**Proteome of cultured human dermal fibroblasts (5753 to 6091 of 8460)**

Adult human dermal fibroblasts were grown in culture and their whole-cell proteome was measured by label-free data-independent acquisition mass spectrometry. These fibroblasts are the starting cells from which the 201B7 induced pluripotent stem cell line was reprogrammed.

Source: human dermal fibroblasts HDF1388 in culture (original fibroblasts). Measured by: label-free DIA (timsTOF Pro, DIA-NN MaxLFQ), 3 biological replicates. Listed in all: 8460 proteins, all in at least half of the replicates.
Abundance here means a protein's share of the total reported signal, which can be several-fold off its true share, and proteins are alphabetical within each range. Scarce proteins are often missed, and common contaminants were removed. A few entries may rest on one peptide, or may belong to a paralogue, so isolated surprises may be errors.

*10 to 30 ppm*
ABCA8 (ABC-type organic anion transporter ABCA8) [O94911]; ABCD4 (Lysosomal cobalamin transporter ABCD4) [O14678]; ABT1 (Activator of basal transcription 1) [Q9ULW3]; ACOT11 (Acyl-coenzyme A thioesterase 11) [Q8WXI4]; ADGRA2 (Adhesion G protein-coupled receptor A2) [Q96PE1]; AGO3 (Protein argonaute-3) [Q9H9G7]; AGPAT2 (1-acyl-sn-glycerol-3-phosphate acyltransferase beta) [O15120]; AGPAT5 (1-acyl-sn-glycerol-3-phosphate acyltransferase epsilon) [Q9NUQ2]; AGTPBP1 (Cytosolic carboxypeptidase 1) [Q9UPW5]; AKAP11 (A-kinase anchor protein 11) [Q9UKA4]; ALPK2 (Alpha-protein kinase 2) [Q86TB3]; ALS2 (Alsin) [Q96Q42]; AMDHD2 (N-acetylglucosamine-6-phosphate deacetylase) [Q9Y303]; AMOTL2 (Angiomotin-like protein 2) [Q9Y2J4]; ANAPC16 (Anaphase-promoting complex subunit 16) [Q96DE5]; ANKIB1 (Ankyrin repeat and IBR domain-containing protein 1) [Q9P2G1]; ANKRD27 (Ankyrin repeat domain-containing protein 27) [Q96NW4]; ANKRD29 (Ankyrin repeat domain-containing protein 29) [Q8N6D5].
AP3M2 (AP-3 complex subunit mu-2) [P53677]; AP4B1 (AP-4 complex subunit beta-1) [Q9Y6B7]; AP4E1 (AP-4 complex subunit epsilon-1) [Q9UPM8]; ARHGAP31 (Rho GTPase-activating protein 31) [Q2M1Z3]; ARL4C (ADP-ribosylation factor-like protein 4C) [P56559]; ARL6 (ADP-ribosylation factor-like protein 6) [Q9H0F7]; ASAP2 (Arf-GAP with SH3 domain, ANK repeat and PH domain-containing protein 2) [O43150]; ATAD3B (ATPase family AAA domain-containing protein 3B) [Q5T9A4]; ATF1 (Cyclic AMP-dependent transcription factor ATF-1) [P18846]; ATF7IP (Activating transcription factor 7-interacting protein 1) [Q6VMQ6]; ATG101 (Autophagy-related protein 101) [Q9BSB4]; ATN1 (Atrophin-1) [P54259]; ATP11B (Phospholipid-transporting ATPase IF) [Q9Y2G3]; ATP9B (Probable phospholipid-transporting ATPase IIB) [O43861]; ATXN1 (Ataxin-1) [P54253]; B4GALT7 (Beta-1,4-galactosyltransferase 7) [Q9UBV7]; BAG4 (BAG family molecular chaperone regulator 4) [O95429]; BBOF1 (Basal body-orientation factor 1) [Q8ND07].
BCL9L (B-cell CLL/lymphoma 9-like protein) [Q86UU0]; BCLAF1 (Bcl-2-associated transcription factor 1) [Q9NYF8]; BET1L (BET1-like protein) [Q9NYM9]; BFAR (Bifunctional apoptosis regulator) [Q9NZS9]; BLTP3B (Bridge-like lipid transfer protein family member 3B) [A0JNW5]; BMERB1 (bMERB domain-containing protein 1) [Q96MC5]; BOD1L1 (Biorientation of chromosomes in cell division protein 1-like 1) [Q8NFC6]; BRD2 (Bromodomain-containing protein 2) [P25440]; BRD3 (Bromodomain-containing protein 3) [Q15059]; C14orf119 (Uncharacterized protein C14orf119) [Q9NWQ9]; C1D (Nuclear nucleic acid-binding protein C1D) [Q13901]; C2CD2 (C2 domain-containing protein 2) [Q9Y426]; C6orf120 (UPF0669 protein C6orf120) [Q7Z4R8]; CAMK1 (Calcium/calmodulin-dependent protein kinase type 1) [Q14012]; CCDC146 (Coiled-coil domain-containing protein 146) [Q8IYE0]; CCDC185 (Coiled-coil domain-containing protein 185) [Q8N715]; CCDC51 (Mitochondrial potassium channel) [Q96ER9]; CCDC83 (Coiled-coil domain-containing protein 83) [Q8IWF9].
CCN5 (CCN family member 5) [O76076]; CD14 (Monocyte differentiation antigen CD14) [P08571]; CDK16 (Cyclin-dependent kinase 16) [Q00536]; CDK18 (Cyclin-dependent kinase 18) [Q07002]; CDK2AP1 (Cyclin-dependent kinase 2-associated protein 1) [O14519]; CDX2 (Homeobox protein CDX-2) [Q99626]; CEBPZOS (Protein CEBPZOS) [A8MTT3]; CERS5 (Ceramide synthase 5) [Q8N5B7]; CERS6 (Ceramide synthase 6) [Q6ZMG9]; CFH (Complement factor H) [P08603]; CHAMP1 (Chromosome alignment-maintaining phosphoprotein 1) [Q96JM3]; CHD2 (Chromodomain-helicase-DNA-binding protein 2) [O14647]; CHPT1 (Cholinephosphotransferase 1) [Q8WUD6]; CHURC1 (Protein Churchill) [Q8WUH1]; CKS2 (Cyclin-dependent kinases regulatory subunit 2) [P33552]; CLDN3 (Claudin-3) [O15551]; CMC2 (COX assembly mitochondrial protein 2 homolog) [Q9NRP2]; CNNM3 (Metal transporter CNNM3) [Q8NE01].
CNOT10 (CCR4-NOT transcription complex subunit 10) [Q9H9A5]; CNTN3 (Contactin-3) [Q9P232]; COA6 (Cytochrome c oxidase assembly factor 6 homolog) [Q5JTJ3]; COA7 (Cytochrome c oxidase assembly factor 7) [Q96BR5]; COL15A1 (Collagen alpha-1(XV) chain) [P39059]; COL9A2 (Collagen alpha-2(IX) chain) [Q14055]; COQ10B (Coenzyme Q-binding protein COQ10 homolog B, mitochondrial) [Q9H8M1]; COQ3 (Ubiquinone biosynthesis O-methyltransferase, mitochondrial) [Q9NZJ6]; COQ5 (2-methoxy-6-polyprenyl-1,4-benzoquinol methylase, mitochondrial) [Q5HYK3]; COQ8A (Atypical kinase COQ8A, mitochondrial) [Q8NI60]; CPED1 (Cadherin-like and PC-esterase domain-containing protein 1) [A4D0V7]; CROT (Peroxisomal carnitine O-octanoyltransferase) [Q9UKG9]; CSNK1E (Casein kinase I isoform epsilon) [P49674]; CSNK1G2 (Casein kinase I isoform gamma-2) [P78368]; CYLD (Ubiquitin carboxyl-terminal hydrolase CYLD) [Q9NQC7]; DCUN1D5 (DCN1-like protein 5) [Q9BTE7]; DDX51 (ATP-dependent RNA helicase DDX51) [Q8N8A6]; DENND3 (DENN domain-containing protein 3) [A2RUS2].
DHPS (Deoxyhypusine synthase) [P49366]; DICER1 (Endoribonuclease Dicer) [Q9UPY3]; DKK1 (Dickkopf-related protein 1) [O94907]; DUXB (Double homeobox protein B) [A0A1W2PPF3]; DVL2 (Segment polarity protein dishevelled homolog DVL-2) [O14641]; EFNB1 (Ephrin-B1) [P98172]; EIF4ENIF1 (Eukaryotic translation initiation factor 4E transporter) [Q9NRA8]; ERCC4 (DNA repair endonuclease XPF) [Q92889]; ESF1 (ESF1 homolog) [Q9H501]; EVA1A (Protein eva-1 homolog A) [Q9H8M9]; F10 (Coagulation factor X) [P00742]; F3 (Tissue factor) [P13726]; FAM20A (Pseudokinase FAM20A) [Q96MK3]; FAM90A1 (Protein FAM90A1) [Q86YD7]; FBXL15 (F-box/LRR-repeat protein 15) [Q9H469]; FBXW11 (F-box/WD repeat-containing protein 11) [Q9UKB1]; FGF16 (Fibroblast growth factor 16) [O43320]; FGFR1 (Fibroblast growth factor receptor 1) [P11362].
FLAD1 (FAD synthase) [Q8NFF5]; FMR1 (Fragile X messenger ribonucleoprotein 1) [Q06787]; FNBP1L (Formin-binding protein 1-like) [Q5T0N5]; FOXO6 (Forkhead box protein O6) [A8MYZ6]; FPGS (Folylpolyglutamate synthase, mitochondrial) [Q05932]; GAD2 (Glutamate decarboxylase 2) [Q05329]; GAN (Gigaxonin) [Q9H2C0]; GAREM1 (GRB2-associated and regulator of MAPK protein 1) [Q9H706]; GBP4 (Guanylate-binding protein 4) [Q96PP9]; GET1 (Guided entry of tail-anchored proteins factor 1) [O00258]; GFER (FAD-linked sulfhydryl oxidase ALR) [P55789]; GGA3 (ADP-ribosylation factor-binding protein GGA3) [Q9NZ52]; GLI2 (Zinc finger protein GLI2) [P10070]; GMPR (GMP reductase 1) [P36959]; GNA12 (Guanine nucleotide-binding protein subunit alpha-12) [Q03113]; GNL3L (Guanine nucleotide-binding protein-like 3-like protein) [Q9NVN8]; GTDC1 (tRNA-queuosine alpha-mannosyltransferase) [Q4AE62]; GTF3C3 (General transcription factor 3C polypeptide 3) [Q9Y5Q9].
GTF3C4 (General transcription factor 3C polypeptide 4) [Q9UKN8]; GULP1 (PTB domain-containing engulfment adapter protein 1) [Q9UBP9]; HABP2 (Factor VII-activating protease) [Q14520]; HAUS1 (HAUS augmin-like complex subunit 1) [Q96CS2]; HDHD3 (Haloacid dehalogenase-like hydrolase domain-containing protein 3) [Q9BSH5]; HEXIM2 (Protein HEXIM2) [Q96MH2]; HMG20A (High mobility group protein 20A) [Q9NP66]; HOOK2 (Protein Hook homolog 2) [Q96ED9]; HTRA3 (Serine protease HTRA3) [P83110]; IFI44 (Interferon-induced protein 44) [Q8TCB0]; IFT43 (Intraflagellar transport protein 43 homolog) [Q96FT9]; IFT74 (Intraflagellar transport protein 74 homolog) [Q96LB3]; IFT80 (Intraflagellar transport protein 80 homolog) [Q9P2H3]; IL10RB (Interleukin-10 receptor subunit beta) [Q08334]; IL17RA (Interleukin-17 receptor A) [Q96F46]; INTS10 (Integrator complex subunit 10) [Q9NVR2]; INTS15 (Integrator complex subunit 15) [Q96N11]; INTS3 (Integrator complex subunit 3) [Q68E01].
INTS6 (Integrator complex subunit 6) [Q9UL03]; INTS9 (Integrator complex subunit 9) [Q9NV88]; IQGAP2 (Ras GTPase-activating-like protein IQGAP2) [Q13576]; IRF2BP1 (Interferon regulatory factor 2-binding protein 1) [Q8IU81]; ISY1 (Pre-mRNA-splicing factor ISY1 homolog) [Q9ULR0]; ITIH5 (Inter-alpha-trypsin inhibitor heavy chain H5) [Q86UX2]; KCNK6 (Potassium channel subfamily K member 6) [Q9Y257]; KCTD2 (BTB/POZ domain-containing protein KCTD2) [Q14681]; KHNYN (Protein KHNYN) [O15037]; KIF23 (Kinesin-like protein KIF23) [Q02241]; KNTC1 (Kinetochore-associated protein 1) [P50748]; KRBOX5 (KRAB domain-containing protein 5) [Q7Z2F6]; LCMT2 (tRNA wybutosine-synthesizing protein 4) [O60294]; LDB1 (LIM domain-binding protein 1) [Q86U70]; LHFPL2 (LHFPL tetraspan subfamily member 2 protein) [Q6ZUX7]; LIG4 (DNA ligase 4) [P49917]; LMBRD1 (Lysosomal cobalamin transport escort protein LMBD1) [Q9NUN5]; LRRC8D (Volume-regulated anion channel subunit LRRC8D) [Q7L1W4].
LRRK1 (Leucine-rich repeat serine/threonine-protein kinase 1) [Q38SD2]; LTBP3 (Latent-transforming growth factor beta-binding protein 3) [Q9NS15]; LYSMD3 (LysM and putative peptidoglycan-binding domain-containing protein 3) [Q7Z3D4]; MAGED1 (Melanoma-associated antigen D1) [Q9Y5V3]; MAIP1 (m-AAA protease-interacting protein 1, mitochondrial) [Q8WWC4]; MAP2 (Microtubule-associated protein 2) [P11137]; MAP2K6 (Dual specificity mitogen-activated protein kinase kinase 6) [P52564]; MAPK7 (Mitogen-activated protein kinase 7) [Q13164]; MBOAT2 (Membrane-bound glycerophospholipid O-acyltransferase 2) [Q6ZWT7]; MCC (Colorectal mutant cancer protein) [P23508]; MCL1 (Induced myeloid leukemia cell differentiation protein Mcl-1) [Q07820]; MEA1 (Male-enhanced antigen 1) [Q16626]; MECOM (Histone-lysine N-methyltransferase MECOM) [Q03112]; MED16 (Mediator of RNA polymerase II transcription subunit 16) [Q9Y2X0]; MEN1 (Menin) [O00255]; METTL3 (N(6)-adenosine-methyltransferase catalytic subunit METTL3) [Q86U44]; MEX3D (RNA-binding protein MEX3D) [Q86XN8]; MFSD8 (Major facilitator superfamily domain-containing protein 8) [Q8NHS3].
MGME1 (Mitochondrial genome maintenance exonuclease 1) [Q9BQP7]; MITF (Microphthalmia-associated transcription factor) [O75030]; MNAT1 (CDK-activating kinase assembly factor MAT1) [P51948]; MRPL32 (Large ribosomal subunit protein bL32m) [Q9BYC8]; MRPL51 (Large ribosomal subunit protein mL51) [Q4U2R6]; MRPL55 (Large ribosomal subunit protein mL55) [Q7Z7F7]; MRPS10 (Small ribosomal subunit protein uS10m) [P82664]; MRPS21 (Small ribosomal subunit protein bS21m) [P82921]; MRTFB (Myocardin-related transcription factor B) [Q9ULH7]; MSANTD4 (Myb/SANT-like DNA-binding domain-containing protein 4) [Q8NCY6]; MTHFR (Methylenetetrahydrofolate reductase (NADPH)) [P42898]; MTHFSD (Methenyltetrahydrofolate synthase domain-containing protein) [Q2M296]; MYO10 (Unconventional myosin-X) [Q9HD67]; NAA16 (N-alpha-acetyltransferase 16, NatA auxiliary subunit) [Q6N069]; NACC1 (Nucleus accumbens-associated protein 1) [Q96RE7]; NBR1 (Next to BRCA1 gene 1 protein) [Q14596]; NCOR1 (Nuclear receptor corepressor 1) [O75376]; NEU2 (Sialidase-2) [Q9Y3R4].
NEUROG2 (Neurogenin-2) [Q9H2A3]; NFYB (Nuclear transcription factor Y subunit beta) [P25208]; NHEJ1 (Non-homologous end-joining factor 1) [Q9H9Q4]; NKTR (NK-tumor recognition protein) [P30414]; NOMO1 (BOS complex subunit NOMO1) [Q15155]; NPHP3 (Nephrocystin-3) [Q7Z494]; NPR3 (Atrial natriuretic peptide receptor 3) [P17342]; NUDT15 (Nucleotide triphosphate diphosphatase NUDT15) [Q9NV35]; NUP42 (Nucleoporin NUP42) [O15504]; OLFM2 (Noelin-2) [O95897]; OS9 (Protein OS-9) [Q13438]; OXSM (3-oxoacyl-[acyl-carrier-protein] synthase, mitochondrial) [Q9NWU1]; PANK2 (Pantothenate kinase 2, mitochondrial) [Q9BZ23]; PARP12 (Protein mono-ADP-ribosyltransferase PARP12) [Q9H0J9]; PARVB (Beta-parvin) [Q9HBI1]; PAXBP1 (PAX3- and PAX7-binding protein 1) [Q9Y5B6]; PCDHGA10 (Protocadherin gamma-A10) [Q9Y5H3]; PDE3A (cGMP-inhibited 3',5'-cyclic phosphodiesterase 3A) [Q14432].
PGGHG (Protein-glucosylgalactosylhydroxylysine glucosidase) [Q32M88]; PGM5 (Phosphoglucomutase-like protein 5) [Q15124]; PITPNM1 (Membrane-associated phosphatidylinositol transfer protein 1) [O00562]; PLA2R1 (Secretory phospholipase A2 receptor) [Q13018]; PLAUR (Urokinase plasminogen activator surface receptor) [Q03405]; PLCB1 (1-phosphatidylinositol 4,5-bisphosphate phosphodiesterase beta-1) [Q9NQ66]; PNKD (Probable thioesterase PNKD) [Q8N490]; POLD2 (DNA polymerase delta subunit 2) [P49005]; POLD3 (DNA polymerase delta subunit 3) [Q15054]; POLR1G (DNA-directed RNA polymerase I subunit RPA34) [O15446]; POMGNT2 (Protein O-linked-mannose beta-1,4-N-acetylglucosaminyltransferase 2) [Q8NAT1]; PPIL2 (RING-type E3 ubiquitin-protein ligase PPIL2) [Q13356]; PPOX (Protoporphyrinogen oxidase) [P50336]; PPP2R1B (Serine/threonine-protein phosphatase 2A 65 kDa regulatory subunit A beta isoform) [P30154]; PPP2R2D (Serine/threonine-protein phosphatase 2A 55 kDa regulatory subunit B delta isoform) [Q66LE6]; PPP2R3A (Serine/threonine-protein phosphatase 2A regulatory subunit B'' subunit alpha) [Q06190]; PPP2R3C (Serine/threonine-protein phosphatase 2A regulatory subunit B'' subunit gamma) [Q969Q6]; PPWD1 (Peptidylprolyl isomerase domain and WD repeat-containing protein 1) [Q96BP3].
PRKAR1B (cAMP-dependent protein kinase type I-beta regulatory subunit) [P31321]; PRKCE (Protein kinase C epsilon type) [Q02156]; PTS (6-pyruvoyl tetrahydrobiopterin synthase) [Q03393]; PUM1 (Pumilio homolog 1) [Q14671]; R3HDM4 (R3H domain-containing protein 4) [Q96D70]; RAB3D (Ras-related protein Rab-3D) [O95716]; RAB3IL1 (Guanine nucleotide exchange factor for Rab-3A) [Q8TBN0]; RALGAPA1 (Ral GTPase-activating protein subunit alpha-1) [Q6GYQ0]; RALGAPB (Ral GTPase-activating protein subunit beta) [Q86X10]; RB1 (Retinoblastoma-associated protein) [P06400]; RBBP7 (Histone-binding protein RBBP7) [Q16576]; RBKS (Ribokinase) [Q9H477]; RBM7 (RNA-binding protein 7) [Q9Y580]; RCOR3 (REST corepressor 3) [Q9P2K3]; RHBDD1 (Rhomboid-related protein 4) [Q8TEB9]; RIF1 (Telomere-associated protein RIF1) [Q5UIP0]; RING1 (E3 ubiquitin-protein ligase RING1) [Q06587]; RIOX2 (Ribosomal oxygenase 2) [Q8IUF8].
RNF11 (RING finger protein 11) [Q9Y3C5]; RNF113A (E3 ubiquitin-protein ligase RNF113A) [O15541]; RNF34 (E3 ubiquitin-protein ligase RNF34) [Q969K3]; RPP25L (Ribonuclease P protein subunit p25-like protein) [Q8N5L8]; RPRD1A (Regulation of nuclear pre-mRNA domain-containing protein 1A) [Q96P16]; SAP30BP (SAP30-binding protein) [Q9UHR5]; SARAF (Store-operated calcium entry-associated regulatory factor) [Q96BY9]; SCAF11 (Protein SCAF11) [Q99590]; SCART1 (Scavenger receptor cysteine-rich domain-containing protein SCART1) [Q4G0T1]; SDCBP2 (Syntenin-2) [Q9H190]; SEC14L1 (SEC14-like protein 1) [Q92503]; SEMA5A (Semaphorin-5A) [Q13591]; SENP8 (Sentrin-specific protease 8) [Q96LD8]; SFN (14-3-3 protein sigma) [P31947]; SIK3 (Serine/threonine-protein kinase SIK3) [Q9Y2K2]; SIKE1 (Suppressor of IKBKE 1) [Q9BRV8]; SLC23A2 (Solute carrier family 23 member 2) [Q9UGH3]; SLC25A19 (Mitochondrial thiamine pyrophosphate carrier) [Q9HC21].
SLC25A40 (Mitochondrial glutathione transporter SLC25A40) [Q8TBP6]; SLC2A13 (Proton myo-inositol cotransporter) [Q96QE2]; SLC30A6 (Zinc transporter 6) [Q6NXT4]; SLC31A1 (High affinity copper uptake protein 1) [O15431]; SLC41A3 (Solute carrier family 41 member 3) [Q96GZ6]; SLC43A3 (Equilibrative nucleobase transporter 1) [Q8NBI5]; SLC7A6OS (Probable RNA polymerase II nuclear localization protein SLC7A6OS) [Q96CW6]; SLITRK5 (SLIT and NTRK-like protein 5) [O94991]; SLMAP (Sarcolemmal membrane-associated protein) [Q14BN4]; SLX9 (Ribosome biogenesis protein SLX9 homolog) [Q9NSI2]; SMAD5 (Mothers against decapentaplegic homolog 5) [Q99717]; SNED1 (Sushi, nidogen and EGF-like domain-containing protein 1) [Q8TER0]; SNX14 (Sorting nexin-14) [Q9Y5W7]; SPAST (Spastin) [Q9UBP0]; SPATS2 (Spermatogenesis-associated serine-rich protein 2) [Q86XZ4]; SPDL1 (Protein Spindly) [Q96EA4]; SPP2 (Secreted phosphoprotein 24) [Q13103]; STAG2 (Cohesin subunit SA-2) [Q8N3U4].
STAT4 (Signal transducer and activator of transcription 4) [Q14765]; STX3 (Syntaxin-3) [Q13277]; STXBP6 (Syntaxin-binding protein 6) [Q8NFX7]; STYK1 (Tyrosine-protein kinase STYK1) [Q6J9G0]; SUDS3 (Sin3 histone deacetylase corepressor complex component SDS3) [Q9H7L9]; SUFU (Suppressor of fused homolog) [Q9UMX1]; SURF6 (Surfeit locus protein 6) [O75683]; SYT11 (Synaptotagmin-11) [Q9BT88]; TAF12 (Transcription initiation factor TFIID subunit 12) [Q16514]; TARBP2 (RISC-loading complex subunit TARBP2) [Q15633]; TBC1D9 (TBC1 domain family member 9) [Q6ZT07]; TCEAL9 (Transcription elongation factor A protein-like 9) [Q9UHQ7]; TCN2 (Transcobalamin-2) [P20062]; TECPR1 (Tectonin beta-propeller repeat-containing protein 1) [Q7Z6L1]; THOC5 (THO complex subunit 5) [Q13769]; TMEM131 (Transmembrane protein 131) [Q92545]; TMEM135 (Transmembrane protein 135) [Q86UB9]; TMEM17 (Transmembrane protein 17) [Q86X19].
TMEM175 (Endosomal/lysosomal proton channel TMEM175) [Q9BSA9]; TMEM209 (Transmembrane protein 209) [Q96SK2]; TMEM243 (Transmembrane protein 243) [Q9BU79]; TMEM68 (DGAT1/2-independent enzyme synthesizing storage lipids) [Q96MH6]; TMEM9B (Transmembrane protein 9B) [Q9NQ34]; TMPRSS7 (Transmembrane protease serine 7) [Q7RTY8]; TMUB1 (Transmembrane and ubiquitin-like domain-containing protein 1) [Q9BVT8]; TP53BP2 (Apoptosis-stimulating of p53 protein 2) [Q13625]; TRABD (TraB domain-containing protein) [Q9H4I3]; TREX1 (Three-prime repair exonuclease 1) [Q9NSU2]; TSEN34 (tRNA-splicing endonuclease subunit Sen34) [Q9BSV6]; TTC13 (Tetratricopeptide repeat protein 13) [Q8NBP0]; TXLNG (Gamma-taxilin) [Q9NUQ3]; U2AF1 (Splicing factor U2AF 35 kDa subunit) [Q01081]; UBR7 (Putative E3 ubiquitin-protein ligase UBR7) [Q8N806]; UBXN2A (UBX domain-containing protein 2A) [P68543]; UHRF1 (E3 ubiquitin-protein ligase UHRF1) [Q96T88]; URB1 (Nucleolar pre-ribosomal-associated protein 1) [O60287].
URB2 (Unhealthy ribosome biogenesis protein 2 homolog) [Q14146]; USP54 (Ubiquitin carboxyl-terminal hydrolase 54) [Q70EL1]; VCAN (Versican core protein) [P13611]; WASF1 (Actin-binding protein WASF1) [Q92558]; XIRP2 (Xin actin-binding repeat-containing protein 2) [A4UGR9]; XPA (DNA repair protein complementing XP-A cells) [P23025]; ZBTB22 (Zinc finger and BTB domain-containing protein 22) [O15209]; ZCCHC24 (Zinc finger CCHC domain-containing protein 24) [Q8N2G6]; ZEB1 (Zinc finger E-box-binding homeobox 1) [P37275]; ZFAND2B (AN1-type zinc finger protein 2B) [Q8WV99]; ZFX (Zinc finger X-chromosomal protein) [P17010]; ZNF587 (Zinc finger protein 587) [Q96SQ5]; ZNF621 (Zinc finger protein 621) [Q6ZSS3]; ZNF654 (Zinc finger protein 654) [Q8IZM8]; ZNHIT2 (Zinc finger HIT domain-containing protein 2) [Q9UHR6].